FUN14 domain containing 2 (FUNDC2) in Macaca fascicularis [A0A7N9IAL3]

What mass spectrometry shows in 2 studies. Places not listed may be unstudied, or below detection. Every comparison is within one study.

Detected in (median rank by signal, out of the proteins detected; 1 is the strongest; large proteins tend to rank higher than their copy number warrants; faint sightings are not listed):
• cerebral cortex — #880 of 5300 (1 study)
• spinal cord — #1800 of 5200 (1 study)

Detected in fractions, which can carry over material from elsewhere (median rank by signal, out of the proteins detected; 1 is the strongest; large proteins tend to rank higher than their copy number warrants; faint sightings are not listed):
• cerebral cortex, synaptosomes — #1600 of 7900 (1 study)